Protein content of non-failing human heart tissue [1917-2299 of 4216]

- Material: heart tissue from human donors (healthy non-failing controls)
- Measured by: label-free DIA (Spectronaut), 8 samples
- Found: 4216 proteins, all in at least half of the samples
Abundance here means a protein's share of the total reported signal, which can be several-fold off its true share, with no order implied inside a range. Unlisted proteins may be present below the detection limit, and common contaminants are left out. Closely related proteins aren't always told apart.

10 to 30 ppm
gene	accession	protein
AARSD1	Q9BTE6	Alanyl-tRNA editing protein Aarsd1
AASDHPPT	Q9NRN7	L-aminoadipate-semialdehyde dehydrogenase-phosphopantetheinyl transferase
ABCA8	O94911	ABC-type organic anion transporter ABCA8
ABCF1	Q8NE71	ATP-binding cassette sub-family F member 1
ABI1	Q8IZP0	Abl interactor 1
ABLIM3	O94929	Actin-binding LIM protein 3
ACLY	P53396	ATP-citrate synthase
ACSL3	O95573	Fatty acid CoA ligase Acsl3
ACSL4	O60488	Long-chain-fatty-acid--CoA ligase 4
ACTG1	P63261	Actin, cytoplasmic 2
ACY1	Q03154	Aminoacylase-1
ACYP1	P07311	Acylphosphatase-1
ADHFE1	Q8IWW8	Hydroxyacid-oxoacid transhydrogenase, mitochondrial
ADPRS	Q9NX46	ADP-ribosylhydrolase ARH3
AFM	P43652	Afamin
AGO3	Q9H9G7	Protein argonaute-3
AGT	P01019	Angiotensinogen
AHCYL1	O43865	S-adenosylhomocysteine hydrolase-like protein 1
ALDH1B1	P30837	Aldehyde dehydrogenase X, mitochondrial
ALDH1L1	O75891	Cytosolic 10-formyltetrahydrofolate dehydrogenase
ANO6	Q4KMQ2	Anoctamin-6
AP3M1	Q9Y2T2	AP-3 complex subunit mu-1
ARL1	P40616	ADP-ribosylation factor-like protein 1
ARL15	Q9NXU5	ADP-ribosylation factor-like protein 15
ARSB	P15848	Arylsulfatase B
ASPH	Q12797	Aspartyl/asparaginyl beta-hydroxylase
AZU1	P20160	Azurocidin
B2M	P61769	Beta-2-microglobulin
BDH2	Q9BUT1	Dehydrogenase/reductase SDR family member 6
BNIP1	Q12981	Vesicle transport protein SEC20
BOLA2	Q9H3K6	BolA-like protein 2
BTF3	P20290	Transcription factor BTF3
BUB3	O43684	Mitotic checkpoint protein BUB3
C6orf136	Q5SQH8	Uncharacterized protein C6orf136
CAB39	Q9Y376	Calcium-binding protein 39
CAND2	O75155	Cullin-associated NEDD8-dissociated protein 2
CARD19	Q96LW7	Caspase recruitment domain-containing protein 19
CCDC51	Q96ER9	Mitochondrial potassium channel
CCDC93	Q567U6	Coiled-coil domain-containing protein 93
CD163	Q86VB7	Scavenger receptor cysteine-rich type 1 protein M130
CD93	Q9NPY3	Complement component C1q receptor
CDC5L	Q99459	Cell division cycle 5-like protein
CERS2	Q96G23	Ceramide synthase 2
CERS6	Q6ZMG9	Ceramide synthase 6
CFHR2	P36980	Complement factor H-related protein 2
CFHR3	Q02985	Complement factor H-related protein 3
CHCHD4	Q8N4Q1	Mitochondrial intermembrane space import and assembly protein 40
CHID1	Q9BWS9	Chitinase domain-containing protein 1
CHMP1A	Q9HD42	Charged multivesicular body protein 1a
CHMP2A	O43633	Charged multivesicular body protein 2a
CHORDC1	Q9UHD1	Cysteine and histidine-rich domain-containing protein 1
CHPT1	Q8WUD6	Cholinephosphotransferase 1
CLINT1	Q14677	Clathrin interactor 1
CMAS	Q8NFW8	N-acylneuraminate cytidylyltransferase
CNN3	Q15417	Calponin-3
CNPY2	Q9Y2B0	Protein canopy homolog 2
CNPY3	Q9BT09	Protein canopy homolog 3
CNRIP1	Q96F85	CB1 cannabinoid receptor-interacting protein 1
COA1	Q9GZY4	Cytochrome c oxidase assembly factor 1 homolog
COASY	Q13057	Bifunctional coenzyme A synthase
COL12A1	Q99715	Collagen alpha-1(XII) chain
COL16A1	Q07092	Collagen alpha-1(XVI) chain
COL28A1	Q2UY09	Collagen alpha-1(XXVIII) chain
COMTD1	Q86VU5	Catechol O-methyltransferase domain-containing protein 1
COPB1	P53618	Coatomer subunit beta
COPG1	Q9Y678	Coatomer subunit gamma-1
COPS4	Q9BT78	COP9 signalosome complex subunit 4
COPS5	Q92905	COP9 signalosome complex subunit 5
COPS6	Q7L5N1	COP9 signalosome complex subunit 6
CORO1B	Q9BR76	Coronin-1B
COX15	Q7KZN9	Heme A synthase COX15
CPB2	Q96IY4	Carboxypeptidase B2
CPNE1	Q99829	Copine-1
CPQ	Q9Y646	Carboxypeptidase Q
CRK	P46108	Adapter molecule crk
CSDC2	Q9Y534	Cold shock domain-containing protein C2
CTBP1	Q13363	C-terminal-binding protein 1
CUL3	Q13618	Cullin-3
CXCL12	P48061	Stromal cell-derived factor 1
D2HGDH	Q8N465	D-2-hydroxyglutarate dehydrogenase, mitochondrial
DAD1	P61803	Dolichyl-diphosphooligosaccharide--protein glycosyltransferase subunit DAD1
DAZAP1	Q96EP5	DAZ-associated protein 1
DCAF6	Q58WW2	DDB1- and CUL4-associated factor 6
DCTN3	O75935	Dynactin subunit 3
DDRGK1	Q96HY6	DDRGK domain-containing protein 1
DERL1	Q9BUN8	Derlin-1
DHODH	Q02127	Dihydroorotate dehydrogenase (quinone), mitochondrial
DHRS7	Q9Y394	Dehydrogenase/reductase SDR family member 7
DHX15	O43143	ATP-dependent RNA helicase DHX15
DIABLO	Q9NR28	Diablo IAP-binding mitochondrial protein
DIP2C	Q9Y2E4	Disco-interacting protein 2 homolog C
DMAC1	Q96GE9	Distal membrane-arm assembly complex protein 1
DNAJA1	P31689	DnaJ homolog subfamily A member 1
DNAJB5	O75953	DnaJ homolog subfamily B member 5
DNAJC3	Q13217	DnaJ homolog subfamily C member 3
DNM1	Q05193	Dynamin-1
DPM1	O60762	Dolichol-phosphate mannosyltransferase subunit 1
DPP3	Q9NY33	Dipeptidyl peptidase 3
DPP9	Q86TI2	Dipeptidyl peptidase 9
DRG2	P55039	Developmentally-regulated GTP-binding protein 2
DYNLT1	P63172	Dynein light chain Tctex-type 1
EARS2	Q5JPH6	Nondiscriminating glutamyl-tRNA synthetase EARS2, mitochondrial
EHHADH	Q08426	Peroxisomal bifunctional enzyme
EIF1AY	O14602	Eukaryotic translation initiation factor 1A, Y-chromosomal
EIF3G	O75821	Eukaryotic translation initiation factor 3 subunit G
ELANE	P08246	Neutrophil elastase
ELMOD2	Q8IZ81	ELMO domain-containing protein 2
EMILIN2	Q9BXX0	EMILIN-2
ENDOG	Q14249	Endonuclease G, mitochondrial
ENOPH1	Q9UHY7	Enolase-phosphatase E1
ENSA	O43768	Alpha-endosulfine
ERCC6L	Q2NKX8	DNA excision repair protein ERCC-6-like
ERH	P84090	Enhancer of rudimentary homolog
ERI3	O43414	ERI1 exoribonuclease 3
ERLIN2	O94905	Erlin-2
ESYT2	A0FGR8	Extended synaptotagmin-2
EVPL	Q92817	Envoplakin
EXOC4	Q96A65	Exocyst complex component 4
EXOG	Q9Y2C4	Nuclease EXOG, mitochondrial
F11R	Q9Y624	Junctional adhesion molecule A
FAF2	Q96CS3	FAS-associated factor 2
FAM120A	Q9NZB2	Constitutive coactivator of PPAR-gamma-like protein 1
FAM136A	Q96C01	Protein FAM136A
FDX2	Q6P4F2	Ferredoxin-2, mitochondrial
FILIP1	Q7Z7B0	Filamin-A-interacting protein 1
FKBP8	Q14318	Peptidyl-prolyl cis-trans isomerase FKBP8
FLII	Q13045	Protein flightless-1 homolog
FLOT2	Q14254	Flotillin-2
FXR1	P51114	RNA-binding protein FXR1
GADD45GIP1	Q8TAE8	Large ribosomal subunit protein mL64
GFPT1	Q06210	Glutamine--fructose-6-phosphate aminotransferase [isomerizing] 1
GGCT	O75223	Gamma-glutamylcyclotransferase
GLG1	Q92896	Golgi apparatus protein 1
GLIPR2	Q9H4G4	Golgi-associated plant pathogenesis-related protein 1
GLS	O94925	Glutaminase kidney isoform, mitochondrial
GMPR	P36959	GMP reductase 1
GMPR2	Q9P2T1	GMP reductase 2
GNA13	Q14344	Guanine nucleotide-binding protein subunit alpha-13
GNAO1	P09471	Guanine nucleotide-binding protein G(o) subunit alpha
GNS	P15586	N-acetylglucosamine-6-sulfatase
GORASP2	Q9H8Y8	Golgi reassembly-stacking protein 2
GOSR2	O14653	Golgi SNAP receptor complex member 2
GPAT3	Q53EU6	Glycerol-3-phosphate acyltransferase 3
GPS1	Q13098	COP9 signalosome complex subunit 1
GSTT2/GSTT2B	P0CG29	Glutathione S-transferase theta-2
GSTZ1	O43708	Maleylacetoacetate isomerase
HDAC2	Q92769	Histone deacetylase 2
HINT3	Q9NQE9	Adenosine 5'-monophosphoramidase HINT3
HSPA12A	O43301	Heat shock 70 kDa protein 12A
HUWE1	Q7Z6Z7	E3 ubiquitin-protein ligase HUWE1
HVCN1	Q96D96	Voltage-gated hydrogen channel 1
IGHA2	P01877	Immunoglobulin heavy constant alpha 2
IGLV1-47	P01700	Immunoglobulin lambda variable 1-47
IGLV7-46/IGLV7-43	A0A075B6I9	Immunoglobulin lambda variable 7-46
IMPDH2	P12268	Inosine-5'-monophosphate dehydrogenase 2
INPP4B	O15327	Inositol polyphosphate 4-phosphatase type II
INPP5A	Q14642	Inositol polyphosphate-5-phosphatase A
IPO5	O00410	Importin-5
IST1	P53990	IST1 homolog
ISYNA1	Q9NPH2	Inositol-3-phosphate synthase 1
ITGAV	P06756	Integrin alpha-V
ITGB1BP2	Q9UKP3	Integrin beta-1-binding protein 2
KANK2	Q63ZY3	KN motif and ankyrin repeat domain-containing protein 2
KIF13A	Q9H1H9	Kinesin-like protein KIF13A
KPNA4	O00629	Importin subunit alpha-3
KPNA6	O60684	Importin subunit alpha-7
LACTB2	Q53H82	Endoribonuclease LACTB2
LAMTOR3	Q9UHA4	Ragulator complex protein LAMTOR3
LCMT1	Q9UIC8	Leucine carboxyl methyltransferase 1
LDAF1	Q96B96	Lipid droplet assembly factor 1
LGALS8	O00214	Galectin-8
LGMN	Q99538	Legumain
LIMS3/LIMS4	P0CW19	LIM and senescent cell antigen-like-containing domain protein 3
LMOD3	Q0VAK6	Leiomodin-3
LNPK	Q9C0E8	Endoplasmic reticulum junction formation protein lunapark
LPL	P06858	Lipoprotein lipase
LRRC59	Q96AG4	Leucine-rich repeat-containing protein 59
LTF	P02788	Lactotransferrin
MAGED2	Q9UNF1	Melanoma-associated antigen D2
MAP1B	P46821	Microtubule-associated protein 1B
MAPK8IP3	Q9UPT6	C-Jun-amino-terminal kinase-interacting protein 3
MAPKAPK3	Q16644	MAP kinase-activated protein kinase 3
MAPRE2	Q15555	Microtubule-associated protein RP/EB family member 2
MAPRE3	Q9UPY8	Microtubule-associated protein RP/EB family member 3
MAPT	P10636	Microtubule-associated protein tau
MATN2	O00339	Matrilin-2
MDP1	Q86V88	Magnesium-dependent phosphatase 1
MECP2	P51608	Methyl-CpG-binding protein 2
METAP1	P53582	Methionine aminopeptidase 1
MGLL	Q99685	Monoglyceride lipase
MKKS	Q9HB66	Alternative protein MKKS
MOB2	Q70IA6	MOB kinase activator 2
MOB4	Q9Y3A3	MOB-like protein phocein
MOGS	Q13724	Mannosyl-oligosaccharide glucosidase
MPI	P34949	Mannose-6-phosphate isomerase
MPO	P05164	Myeloperoxidase
MPV17	P39210	Mitochondrial inner membrane protein Mpv17
MPZ	P25189	Myelin protein P0
MRPL13	Q9BYD1	Large ribosomal subunit protein uL13m
MRPL14	Q6P1L8	Large ribosomal subunit protein uL14m
MRPL18	Q9H0U6	Large ribosomal subunit protein uL18m
MRPL2	Q5T653	Large ribosomal subunit protein uL2m
MRPL20	Q9BYC9	Large ribosomal subunit protein bL20m
MRPL21	Q7Z2W9	Large ribosomal subunit protein bL21m
MRPL24	Q96A35	Large ribosomal subunit protein uL24m
MRPL37	Q9BZE1	Large ribosomal subunit protein mL37
MRPL39	Q9NYK5	Large ribosomal subunit protein mL39
MRPL4	Q9BYD3	Large ribosomal subunit protein uL4m
MRPL40	Q9NQ50	Large ribosomal subunit protein mL40
MRPL47	Q9HD33	Large ribosomal subunit protein uL29m
MRPL55	Q7Z7F7	Large ribosomal subunit protein mL55
MRPL57	Q9BQC6	Large ribosomal subunit protein mL63
MRPL58	Q14197	Large ribosomal subunit protein mL62
MRPS30	Q9NP92	Large ribosomal subunit protein mL65
MRPS35	P82673	Small ribosomal subunit protein mS35
MTDH	Q86UE4	Protein LYRIC
NAA10	P41227	N-alpha-acetyltransferase 10
NADK2	Q4G0N4	NAD kinase 2, mitochondrial
NANS	Q9NR45	N-acetylneuraminate-9-phosphate synthase
NAP1L1	P55209	Nucleosome assembly protein 1-like 1
NAPA	P54920	Alpha-soluble NSF attachment protein
NAPRT	Q6XQN6	Nicotinate phosphoribosyltransferase
NDUFAB1	O14561	Acyl carrier protein, mitochondrial
NDUFAF1	Q9Y375	Complex I intermediate-associated protein 30, mitochondrial
NDUFAF5	Q5TEU4	Arginine-hydroxylase NDUFAF5, mitochondrial
NDUFAF6	Q330K2	NADH dehydrogenase (ubiquinone) complex I, assembly factor 6
NDUFAF7	Q7L592	Protein arginine methyltransferase NDUFAF7, mitochondrial
NECTIN2	Q92692	Nectin-2
NEK9	Q8TD19	Serine/threonine-protein kinase Nek9
NFIA	Q12857	Nuclear factor 1 A-type
NFU1	Q9UMS0	NFU1 iron-sulfur cluster scaffold homolog, mitochondrial
NHERF4	Q86UT5	Na(+)/H(+) exchange regulatory cofactor NHE-RF4
NIF3L1	Q9GZT8	NIF3-like protein 1
NME6	O75414	Nucleoside diphosphate kinase 6
NPEPL1	Q8NDH3	Probable aminopeptidase NPEPL1
NPLOC4	Q8TAT6	Nuclear protein localization protein 4 homolog
NSF	P46459	Vesicle-fusing ATPase
NT5C	Q8TCD5	5'(3')-deoxyribonucleotidase, cytosolic type
NTMT1	Q9BV86	N-terminal Xaa-Pro-Lys N-methyltransferase 1
NUDT3	O95989	Diphosphoinositol polyphosphate phosphohydrolase 1
NUDT6	P53370	Nucleoside diphosphate-linked moiety X motif 6
NUDT8	Q8WV74	Mitochondrial coenzyme A diphosphatase NUDT8
NUDT9	Q9BW91	ADP-ribose pyrophosphatase, mitochondrial
OAT	P04181	Ornithine aminotransferase, mitochondrial
OLFML1	Q6UWY5	Olfactomedin-like protein 1
OPTN	Q96CV9	Optineurin
OXA1L	Q15070	Mitochondrial inner membrane protein OXA1L
OXSM	Q9NWU1	3-oxoacyl-[acyl-carrier-protein] synthase, mitochondrial
P3H1	Q32P28	Prolyl 3-hydroxylase 1
P4HA1	P13674	Prolyl 4-hydroxylase subunit alpha-1
PAK2	Q13177	Serine/threonine-protein kinase PAK 2
PALM2AKAP2	Q9Y2D5	PALM2-AKAP2 fusion protein
PARL	Q9H300	Presenilin-associated rhomboid-like protein, mitochondrial
PDAP1	Q13442	28 kDa heat- and acid-stable phosphoprotein
PDF	Q9HBH1	Peptide deformylase, mitochondrial
PDGFB	P01127	Platelet-derived growth factor subunit B
PDK4	Q16654	[Pyruvate dehydrogenase (acetyl-transferring)] kinase isozyme 4, mitochondrial
PDLIM7	Q9NR12	PDZ and LIM domain protein 7
PFDN1	O60925	Prefoldin subunit 1
PGAM5	Q96HS1	Serine/threonine-protein phosphatase PGAM5, mitochondrial
PGLS	O95336	6-phosphogluconolactonase
PHKA1	P46020	Phosphorylase b kinase regulatory subunit alpha, skeletal muscle isoform
PHKB	Q93100	Phosphorylase b kinase regulatory subunit beta
PITPNA	Q00169	Phosphatidylinositol transfer protein alpha isoform
PLCD1	P51178	1-phosphatidylinositol 4,5-bisphosphate phosphodiesterase delta-1
PLD3	Q8IV08	5'-3' exonuclease PLD3
PLEKHA5	Q9HAU0	Pleckstrin homology domain-containing family A member 5
PLOD3	O60568	Multifunctional procollagen lysine hydroxylase and glycosyltransferase LH3
PLPP3	O14495	Phospholipid phosphatase 3
PMVK	Q15126	Phosphomevalonate kinase
PNP	P00491	Purine nucleoside phosphorylase
POFUT1	Q9H488	GDP-fucose protein O-fucosyltransferase 1
POLDIP2	Q9Y2S7	Polymerase delta-interacting protein 2
PPME1	Q9Y570	Protein phosphatase methylesterase 1
PPP1R14C	Q8TAE6	Protein phosphatase 1 regulatory subunit 14C
PPP2R5D	Q14738	Serine/threonine-protein phosphatase 2A 56 kDa regulatory subunit delta isoform
PPP6C	O00743	Serine/threonine-protein phosphatase 6 catalytic subunit
PREB	Q9HCU5	Guanine nucleotide-exchange factor SEC12
PRKAA1	Q13131	5'-AMP-activated protein kinase catalytic subunit alpha-1
PRKAG1	P54619	5'-AMP-activated protein kinase subunit gamma-1
PRKRA	O75569	Interferon-inducible double-stranded RNA-dependent protein kinase activator A
PRNP	P04156	Major prion protein
PROB1	E7EW31	Proline-rich basic protein 1
PRPF19	Q9UMS4	Pre-mRNA-processing factor 19
PSMD9	O00233	26S proteasome non-ATPase regulatory subunit 9
PSPC1	Q8WXF1	Paraspeckle component 1
PTBP1	P26599	Polypyrimidine tract-binding protein 1
PTDSS1	P48651	Phosphatidylserine synthase 1
PTER	Q96BW5	N-acetyltaurine hydrolase
PTPA	Q15257	Serine/threonine-protein phosphatase 2A activator
PUDP	Q08623	Pseudouridine-5'-phosphatase
RABGGTA	Q92696	Geranylgeranyl transferase type-2 subunit alpha
RBBP9	O75884	Serine hydrolase RBBP9
RBP7	Q96R05	Retinoid-binding protein 7
RHEB	Q15382	GTP-binding protein Rheb
RHOT2	Q8IXI1	Mitochondrial Rho GTPase 2
RNASE4	P34096	Ribonuclease 4
RNPS1	Q15287	RNA-binding protein with serine-rich domain 1
RRAD	P55042	GTP-binding protein RAD
S100A11	P31949	Protein S100-A11
SAA1	P0DJI8	Serum amyloid A-1 protein
SAMHD1	Q9Y3Z3	Deoxynucleoside triphosphate triphosphohydrolase SAMHD1
SARS2	Q9NP81	Serine--tRNA ligase, mitochondrial
SEC11A	P67812	Signal peptidase complex catalytic subunit SEC11A
SEC61A1	P61619	Protein transport protein Sec61 subunit alpha isoform 1
SEC61B	P60468	Protein transport protein Sec61 subunit beta
SELENOW	P63302	Selenoprotein W
SEPTIN10	Q9P0V9	Septin-10
SF3B2	Q13435	Splicing factor 3B subunit 2
SF3B3	Q15393	Splicing factor 3B subunit 3
SIRT3	Q9NTG7	NAD-dependent protein deacetylase sirtuin-3, mitochondrial
SKP1	P63208	S-phase kinase-associated protein 1
SLC20A2	Q08357	Sodium-dependent phosphate transporter 2
SLC25A13	Q9UJS0	Electrogenic aspartate/glutamate antiporter SLC25A13, mitochondrial
SLC25A22	Q9H936	Mitochondrial glutamate carrier 1
SLC4A1	P02730	Band 3 anion transport protein
SLK	Q9H2G2	STE20-like serine/threonine-protein kinase
SMAP1	Q8IYB5	Stromal membrane-associated protein 1
SNRNP200	O75643	U5 small nuclear ribonucleoprotein 200 kDa helicase
SNRPA	P09012	U1 small nuclear ribonucleoprotein A
SNX1	Q13596	Sorting nexin-1
SNX6	Q9UNH7	Sorting nexin-6
SORBS3	O60504	Vinexin
SORT1	Q99523	Sortilin
SPAG9	O60271	C-Jun-amino-terminal kinase-interacting protein 4
SRP9	P49458	Signal recognition particle 9 kDa protein
SRPRB	Q9Y5M8	Signal recognition particle receptor subunit beta
SRSF10	O75494	Serine/arginine-rich splicing factor 10
SRSF6	Q13247	Serine/arginine-rich splicing factor 6
SSR4	P51571	Translocon-associated protein subunit delta
STAT1	P42224	Signal transducer and activator of transcription 1-alpha/beta
STAU2	Q9NUL3	Double-stranded RNA-binding protein Staufen homolog 2
STEAP4	Q687X5	Metalloreductase STEAP4
STOML2	Q9UJZ1	Stomatin-like protein 2, mitochondrial
STRN	O43815	Striatin
STX4	Q12846	Syntaxin-4
SUGT1	Q9Y2Z0	Protein SGT1 homolog
SULT1A1	P50225	Sulfotransferase 1A1
SUN1	O94901	SUN domain-containing protein 1
TAMM41	Q96BW9	Phosphatidate cytidylyltransferase, mitochondrial
TBC1D4	O60343	TBC1 domain family member 4
TBCB	Q99426	Tubulin-folding cofactor B
TECR	Q9NZ01	Very-long-chain enoyl-CoA reductase
TES	Q9UGI8	Testin
TIGAR	Q9NQ88	Fructose-2,6-bisphosphatase TIGAR
TIMM9	Q9Y5J7	Mitochondrial import inner membrane translocase subunit Tim9
TM9SF2	Q99805	Transmembrane 9 superfamily member 2
TMCO1	Q9UM00	Calcium load-activated calcium channel
TMED7	Q9Y3B3	Transmembrane emp24 domain-containing protein 7
TMEM223	A0PJW6	Transmembrane protein 223
TMEM256	Q8N2U0	Transmembrane protein 256
TMEM41B	Q5BJD5	Transmembrane protein 41B
TMEM70	Q9BUB7	Transmembrane protein 70, mitochondrial
TOMM20	Q15388	Mitochondrial import receptor subunit TOM20 homolog
TOMM40L	Q969M1	Mitochondrial import receptor subunit TOM40B
TOR1AIP1	Q5JTV8	Torsin-1A-interacting protein 1
TPPP	O94811	Tubulin polymerization-promoting protein
TPPP3	Q9BW30	Tubulin polymerization-promoting protein family member 3
TRAPPC5	Q8IUR0	Trafficking protein particle complex subunit 5
TRIQK	Q629K1	Triple QxxK/R motif-containing protein
TSFM	P43897	Elongation factor Ts, mitochondrial
TSN	Q15631	Translin
TSPAN14	Q8NG11	Tetraspanin-14
TSPAN9	O75954	Tetraspanin-9
UBXN1	Q04323	UBX domain-containing protein 1
UCHL1	P09936	Ubiquitin carboxyl-terminal hydrolase isozyme L1
UCHL3	P15374	Ubiquitin carboxyl-terminal hydrolase isozyme L3
UGGT1	Q9NYU2	UDP-glucose:glycoprotein glucosyltransferase 1
UQCC1	Q9NVA1	Ubiquinol-cytochrome c reductase complex assembly factor 1
USP15	Q9Y4E8	Ubiquitin carboxyl-terminal hydrolase 15
USP9X	Q93008	Ubiquitin carboxyl-terminal hydrolase 9X
VARS1	P26640	Valine--tRNA ligase
VLDLR	P98155	Very low-density lipoprotein receptor
VPS13A	Q96RL7	Intermembrane lipid transfer protein VPS13A
VPS25	Q9BRG1	Vacuolar protein-sorting-associated protein 25
VWA8	A3KMH1	von Willebrand factor A domain-containing protein 8
WDR13	Q9H1Z4	WD repeat-containing protein 13
WDR77	Q9BQA1	Methylosome protein WDR77
WIPI1	Q5MNZ9	WD repeat domain phosphoinositide-interacting protein 1
WNT9A	O14904	Protein Wnt-9a
XPNPEP3	Q9NQH7	Xaa-Pro aminopeptidase 3
YARS1	P54577	Tyrosine--tRNA ligase, cytoplasmic
YARS2	Q9Y2Z4	Tyrosine--tRNA ligase, mitochondrial